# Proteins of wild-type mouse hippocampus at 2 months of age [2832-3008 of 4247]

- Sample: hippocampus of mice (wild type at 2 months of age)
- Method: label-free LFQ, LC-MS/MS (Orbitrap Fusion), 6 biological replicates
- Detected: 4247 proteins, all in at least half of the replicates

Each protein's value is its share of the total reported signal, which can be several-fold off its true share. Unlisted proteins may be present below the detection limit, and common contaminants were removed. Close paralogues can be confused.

2832. C2cd5, C2 domain-containing protein 5 [Q7TPS5] — 8.5 ppm
2833. Plbd2, Putative phospholipase B-like 2 [Q3TCN2] — 8.5 ppm
2834. Trappc10, Trafficking protein particle complex subunit 10 [Q3TLI0] — 8.5 ppm
2835. Snapin, SNARE-associated protein Snapin [Q9Z266] — 8.5 ppm
2836. Pde6d, Retinal rod rhodopsin-sensitive cGMP 3',5'-cyclic phosphodiesterase subunit delta [O55057] — 8.4 ppm
2837. Cd99l2, CD99 antigen-like protein 2 [Q8BIF0] — 8.4 ppm
2838. Bola1, BolA-like protein 1 [Q9D8S9] — 8.4 ppm
2839. Emb, Embigin [P21995] — 8.4 ppm
2840. Csl, Citrate synthase [Q80X68] — 8.4 ppm
2841. Smyd5, Protein-lysine N-trimethyltransferase SMYD5 [Q3TYX3] — 8.4 ppm
2842. Snrpa1, U2 small nuclear ribonucleoprotein A' [P57784] — 8.4 ppm
2843. Mms19, MMS19 nucleotide excision repair protein homolog [Q9D071] — 8.4 ppm
2844. Vps33a, Vacuolar protein sorting-associated protein 33A [Q9D2N9] — 8.4 ppm
2845. Bzw1, eIF5-mimic protein 2 [Q9CQC6] — 8.4 ppm
2846. Cdkl5, Cyclin-dependent kinase-like 5 [Q3UTQ8] — 8.4 ppm
2847. Crtac1, Cartilage acidic protein 1 [Q8R555] — 8.4 ppm
2848. Nudcd1, NudC domain-containing protein 1 [Q6PIP5] — 8.4 ppm
2849. Lhfpl4, LHFPL tetraspan subfamily member 4 protein [Q5U4E0] — 8.4 ppm
2850. Lpcat4, Lysophospholipid acyltransferase LPCAT4 [Q6NVG1] — 8.3 ppm
2851. Lsm4, U6 snRNA-associated Sm-like protein LSm4 [Q9QXA5] — 8.3 ppm
2852. Slc30a1, Proton-coupled zinc antiporter SLC30A1 [Q60738] — 8.3 ppm
2853. Bax, Apoptosis regulator BAX [Q07813] — 8.3 ppm
2854. Cacna2d2, Voltage-dependent calcium channel subunit alpha-2/delta-2 [Q6PHS9] — 8.3 ppm
2855. Seh1l, Nucleoporin SEH1 [Q8R2U0] — 8.3 ppm
2856. Mfsd4a, Major facilitator superfamily domain-containing protein 4A [Q6PDC8] — 8.3 ppm
2857. Rac3, Ras-related C3 botulinum toxin substrate 3 [P60764] — 8.3 ppm
2858. Sec23ip, SEC23-interacting protein [Q6NZC7] — 8.3 ppm
2859. Pik3r4, Phosphoinositide 3-kinase regulatory subunit 4 [Q8VD65] — 8.3 ppm
2860. Atp6ap2, Renin receptor [Q9CYN9] — 8.3 ppm
2861. Slc44a2, Choline transporter-like protein 2 [Q8BY89] — 8.3 ppm
2862. Arfgap2, ADP-ribosylation factor GTPase-activating protein 2 [Q99K28] — 8.3 ppm
2863. Fmn2, Formin-2 [Q9JL04] — 8.2 ppm
2864. Arhgef12, Rho guanine nucleotide exchange factor 12 [Q8R4H2] — 8.2 ppm
2865. Lysmd2, LysM and putative peptidoglycan-binding domain-containing protein 2 [Q9D7V2] — 8.2 ppm
2866. Ralb, Ras-related protein Ral-B [Q9JIW9] — 8.2 ppm
2867. Iba57, Iron-sulfur cluster assembly factor IBA57, mitochondrial [Q8CAK1] — 8.2 ppm
2868. Vmp1, Vacuole membrane protein 1 [Q99KU0] — 8.2 ppm
2869. Eif1ax, Eukaryotic translation initiation factor 1A, X-chromosomal [Q8BMJ3] — 8.2 ppm
2870. Serinc1, Serine incorporator 1 [Q9QZI8] — 8.2 ppm
2871. Sirt5, NAD-dependent protein deacylase sirtuin-5, mitochondrial [Q8K2C6] — 8.2 ppm
2872. Atg4b, Cysteine protease ATG4B [Q8BGE6] — 8.2 ppm
2873. Dag1, Dystroglycan 1 [Q62165] — 8.2 ppm
2874. Sst, Somatostatin [P60041] — 8.2 ppm
2875. Chchd4, Mitochondrial intermembrane space import and assembly protein 40 [Q8VEA4] — 8.2 ppm
2876. Syt11, Synaptotagmin-11 [Q9R0N3] — 8.1 ppm, detected in 5 of 6
2877. Spcs2, Signal peptidase complex subunit 2 [Q9CYN2] — 8.1 ppm, detected in 5 of 6
2878. Fam81a, Protein FAM81A [Q3UXZ6] — 8.1 ppm
2879. Tph2, Tryptophan 5-hydroxylase 2 [Q8CGV2] — 8.1 ppm, detected in 5 of 6
2880. Eif2b5, Translation initiation factor eIF2B subunit epsilon [Q8CHW4] — 8.1 ppm
2881. Ankh, Mineralization regulator ANKH [Q9JHZ2] — 8.1 ppm
2882. Sf3a3, Splicing factor 3A subunit 3 [Q9D554] — 8.1 ppm
2883. Rrbp1, Ribosome-binding protein 1 [Q99PL5] — 8.1 ppm
2884. Agfg2, Arf-GAP domain and FG repeat-containing protein 2 [Q80WC7] — 8.1 ppm
2885. Pdxdc1, Pyridoxal-dependent decarboxylase domain-containing protein 1 [Q99K01] — 8.1 ppm
2886. Nlgn1, Neuroligin-1 [Q99K10] — 8.1 ppm
2887. Arfgef1, Brefeldin A-inhibited guanine nucleotide-exchange protein 1 [G3X9K3] — 8.1 ppm
2888. Umps, Uridine 5'-monophosphate synthase [P13439] — 8.1 ppm, detected in 5 of 6
2889. Ranbp3, Ran-binding protein 3 [Q9CT10] — 8.1 ppm
2890. Hid1, Protein HID1 [Q8R1F6] — 8.1 ppm
2891. Prrc2c, Protein PRRC2C [Q3TLH4] — 8.1 ppm
2892. Rps6ka2, Ribosomal protein S6 kinase alpha-2 [Q9WUT3] — 8.1 ppm
2893. Rftn2, Raftlin-2 [Q8CHX7] — 8.1 ppm
2894. Tmem9b, Transmembrane protein 9B [Q9JJR8] — 8 ppm
2895. Man2c1, Alpha-mannosidase 2C1 [Q91W89] — 8 ppm
2896. Elmod1, ELMO domain-containing protein 1 [Q3V1U8] — 8 ppm
2897. Ptn, Pleiotrophin [P63089] — 8 ppm
2898. Fga, Fibrinogen alpha chain [E9PV24] — 8 ppm
2899. Rasgef1a [E9Q1N6] — 8 ppm
2900. Trpm3, Transient receptor potential cation channel subfamily M member 3 [J9SQF3] — 8 ppm
2901. Cfap36, Cilia- and flagella-associated protein 36 [Q8C6E0] — 8 ppm
2902. Sh3kbp1, SH3 domain-containing kinase-binding protein 1 [Q8R550] — 8 ppm
2903. Gstk1, Glutathione S-transferase kappa 1 [Q9DCM2] — 8 ppm
2904. Slc4a1, Band 3 anion transport protein [P04919] — 8 ppm
2905. Ccdc136, Coiled-coil domain-containing protein 136 [Q3TVA9] — 8 ppm
2906. Spata13, Spermatogenesis-associated protein 13 [Q5DU57] — 7.9 ppm
2907. Trappc2, Trafficking protein particle complex subunit 2 [Q9CQP2] — 7.9 ppm
2908. Pomgnt2, Protein O-linked-mannose beta-1,4-N-acetylglucosaminyltransferase 2 [Q8BW41] — 7.9 ppm
2909. Dnal1, Dynein axonemal light chain 1 [Q05A62] — 7.9 ppm
2910. Ckm, Creatine kinase M-type [P07310] — 7.9 ppm
2911. Tmcc2, Transmembrane and coiled-coil domains protein 2 [Q80W04] — 7.9 ppm, detected in 5 of 6
2912. Tomm6, Mitochondrial import receptor subunit TOM6 homolog [Q9CQN3] — 7.9 ppm
2913. Atg5, Autophagy protein 5 [Q99J83] — 7.9 ppm
2914. Camsap1, Calmodulin-regulated spectrin-associated protein 1 [A2AHC3] — 7.8 ppm
2915. Ccdc92, Coiled-coil domain-containing protein 92 [Q8VDN4] — 7.8 ppm
2916. Cnot1, CCR4-NOT transcription complex subunit 1 [Q6ZQ08] — 7.8 ppm
2917. Cdh11, Cadherin-11 [P55288] — 7.8 ppm
2918. Washc4, WASH complex subunit 4 [Q3UMB9] — 7.8 ppm
2919. Timm29, Mitochondrial import inner membrane translocase subunit Tim29 [Q8BGX2] — 7.8 ppm
2920. Fuom, Fucose mutarotase [Q8R2K1] — 7.8 ppm
2921. Preb, Guanine nucleotide-exchange factor SEC12 [Q9WUQ2] — 7.8 ppm
2922. Lrsam1, E3 ubiquitin-protein ligase LRSAM1 [Q80ZI6] — 7.8 ppm
2923. Serpina1b, Alpha-1-antitrypsin 1-2 [P22599] — 7.8 ppm
2924. Ankrd34a, Ankyrin repeat domain 34A [B2RW11] — 7.8 ppm
2925. Nup93, Nuclear pore complex protein Nup93 [Q8BJ71] — 7.8 ppm
2926. Ap3s2, AP-3 complex subunit sigma-2 [Q8BSZ2] — 7.8 ppm
2927. Atg2b, Autophagy-related protein 2 homolog B [Q80XK6] — 7.8 ppm
2928. Brox, BRO1 domain-containing protein BROX [Q8K2Q7] — 7.8 ppm
2929. Arsa, Arylsulfatase A [P50428] — 7.7 ppm
2930. Ptrhd1, Putative peptidyl-tRNA hydrolase PTRHD1 [D3Z4S3] — 7.7 ppm, detected in 5 of 6
2931. Vps33b, Vacuolar protein sorting-associated protein 33B [P59016] — 7.7 ppm
2932. Lrrc40, Leucine-rich repeat-containing protein 40 [Q9CRC8] — 7.7 ppm
2933. Slc4a3, Anion exchange protein 3 [P16283] — 7.7 ppm
2934. Lmbrd2, G-protein coupled receptor-associated protein LMBRD2 [Q8C561] — 7.7 ppm
2935. Ptpn5, Tyrosine-protein phosphatase non-receptor type 5 [P54830] — 7.7 ppm
2936. Slc1a1, Excitatory amino acid transporter 3 [P51906] — 7.7 ppm
2937. Tenm2, Teneurin-2 [Q9WTS5] — 7.7 ppm
2938. Mt2, Metallothionein-2 [P02798] — 7.6 ppm
2939. Akap7, A-kinase anchor protein 7 isoform alpha [O55074] — 7.6 ppm
2940. Ubr1, E3 ubiquitin-protein ligase UBR1 [O70481] — 7.6 ppm
2941. Arhgdib, Rho GDP-dissociation inhibitor 2 [Q61599] — 7.6 ppm
2942. Eif6, Eukaryotic translation initiation factor 6 [O55135] — 7.6 ppm
2943. Cyth1, Cytohesin-1 [Q9QX11] — 7.6 ppm
2944. Ppm1g, Protein phosphatase 1G [Q61074] — 7.6 ppm
2945. Vps25, Vacuolar protein-sorting-associated protein 25 [A8XY17] — 7.6 ppm
2946. Esyt1, Extended synaptotagmin-1 [Q3U7R1] — 7.6 ppm, detected in 4 of 6
2947. Akt1, RAC-alpha serine/threonine-protein kinase [P31750] — 7.6 ppm
2948. Uap1, UDP-N-acetylhexosamine pyrophosphorylase [Q91YN5] — 7.6 ppm
2949. Ube4a, Ubiquitin conjugation factor E4 A [E9Q735] — 7.6 ppm
2950. Rab9b, Ras-related protein Rab-9B [Q8BHH2] — 7.5 ppm
2951. Cpsf7, Cleavage and polyadenylation specificity factor subunit 7 [Q8BTV2] — 7.5 ppm
2952. Hspb1, Heat shock protein beta-1 [P14602] — 7.5 ppm
2953. Chchd2, Coiled-coil-helix-coiled-coil-helix domain-containing protein 2 [Q9D1L0] — 7.5 ppm
2954. Araf, Serine/threonine-protein kinase A-Raf [P04627] — 7.5 ppm
2955. Gipc1, PDZ domain-containing protein GIPC1 [Q9Z0G0] — 7.5 ppm
2956. Aida, Axin interactor, dorsalization-associated protein [Q8C4Q6] — 7.5 ppm
2957. Kcna4, Potassium voltage-gated channel subfamily A member 4 [Q61423] — 7.5 ppm
2958. Ero1a, ERO1-like protein alpha [Q8R180] — 7.5 ppm
2959. Lgi3, Leucine-rich repeat LGI family member 3 [Q8K406] — 7.5 ppm
2960. Plcd1, 1-phosphatidylinositol 4,5-bisphosphate phosphodiesterase delta-1 [Q8R3B1] — 7.5 ppm
2961. Ralbp1, RalA-binding protein 1 [Q62172] — 7.5 ppm
2962. Pafah1b3, Platelet-activating factor acetylhydrolase IB subunit alpha1 [Q61205] — 7.5 ppm
2963. Abhd14b, Putative protein-lysine deacylase ABHD14B [Q8VCR7] — 7.5 ppm
2964. Phka1, Phosphorylase b kinase regulatory subunit alpha, skeletal muscle isoform [P18826] — 7.5 ppm
2965. Tamm41, Phosphatidate cytidylyltransferase, mitochondrial [Q3TUH1] — 7.4 ppm
2966. Ankmy2, Ankyrin repeat and MYND domain-containing protein 2 [Q3TPE9] — 7.4 ppm
2967. Cdc42se2, CDC42 small effector protein 2 [Q8BGH7] — 7.4 ppm, detected in 5 of 6
2968. Cul4a, Cullin-4A [Q3TCH7] — 7.4 ppm
2969. Sf3a1, Splicing factor 3A subunit 1 [Q8K4Z5] — 7.4 ppm
2970. Lamb3, Laminin subunit beta-3 [Q61087] — 7.4 ppm
2971. Bcl2l1, Bcl-2-like protein 1 [Q64373] — 7.4 ppm
2972. Prrc2a, Protein PRRC2A [Q7TSC1] — 7.4 ppm, detected in 5 of 6
2973. Fam120c, Constitutive coactivator of PPAR-gamma-like protein 2 [Q8C3F2] — 7.4 ppm
2974. Eif5b, Eukaryotic translation initiation factor 5B [Q05D44] — 7.4 ppm
2975. Fryl, FRY like transcription coactivator [F8VQ05] — 7.4 ppm, detected in 5 of 6
2976. Palmd, Palmdelphin [Q9JHU2] — 7.4 ppm
2977. Ghitm, Growth hormone-inducible transmembrane protein [Q91VC9] — 7.4 ppm
2978. Itgb1, Integrin beta-1 [P09055] — 7.4 ppm
2979. Mfn1, Mitofusin-1 [Q811U4] — 7.4 ppm
2980. Scg3, Secretogranin-3 [P47867] — 7.3 ppm
2981. Emc2, ER membrane protein complex subunit 2 [Q9CRD2] — 7.3 ppm
2982. Cetn2, Centrin-2 [Q9R1K9] — 7.3 ppm
2983. Fmr1, Fragile X messenger ribonucleoprotein 1 [P35922] — 7.3 ppm
2984. Selenoo, Protein adenylyltransferase SelO, mitochondrial [Q9DBC0] — 7.3 ppm
2985. Sgsm1, Small G protein signaling modulator 1 [B2RQR5] — 7.3 ppm
2986. Sarm1, NAD(+) hydrolase SARM1 [Q6PDS3] — 7.3 ppm
2987. Vcam1, Vascular cell adhesion protein 1 [P29533] — 7.3 ppm
2988. C3, Complement C3 [P01027] — 7.3 ppm
2989. Ago2, Protein argonaute-2 [Q8CJG0] — 7.3 ppm
2990. Vti1a, Vesicle transport through interaction with t-SNAREs homolog 1A [O89116] — 7.2 ppm
2991. Sec61a2, Protein transport protein Sec61 subunit alpha isoform 2 [Q9JLR1] — 7.2 ppm
2992. Babam1, BRISC and BRCA1-A complex member 1 [Q3UI43] — 7.2 ppm
2993. Csrp3, Cysteine and glycine-rich protein 3 [P50462] — 7.2 ppm, detected in 5 of 6
2994. Celf4, CUGBP Elav-like family member 4 [Q7TSY6] — 7.2 ppm
2995. Ppp4c, Serine/threonine-protein phosphatase 4 catalytic subunit [P97470] — 7.2 ppm, detected in 5 of 6
2996. Hspg2, Basement membrane-specific heparan sulfate proteoglycan core protein [Q05793] — 7.2 ppm
2997. Shmt2, Serine hydroxymethyltransferase, mitochondrial [Q9CZN7] — 7.2 ppm
2998. Naa10, N-alpha-acetyltransferase 10 [Q9QY36] — 7.2 ppm
2999. Kdsr, 3-ketodihydrosphingosine reductase [Q6GV12] — 7.1 ppm
3000. Tubg1, Tubulin gamma-1 chain [P83887] — 7.1 ppm
3001. Crip1, Cysteine-rich protein 1 [P63254] — 7.1 ppm
3002. Nudt5, ADP-sugar pyrophosphatase [Q9JKX6] — 7.1 ppm
3003. Txndc12, Thioredoxin domain-containing protein 12 [Q9CQU0] — 7.1 ppm
3004. Ldb3, LIM domain-binding protein 3 [Q9JKS4] — 7.1 ppm, detected in 4 of 6
3005. Rab24, Ras-related protein Rab-24 [P35290] — 7.1 ppm
3006. Ostf1, Osteoclast-stimulating factor 1 [Q62422] — 7.1 ppm
3007. Crocc, Rootletin [Q8CJ40] — 7.1 ppm
3008. P01878, Ig alpha chain C region — 7.1 ppm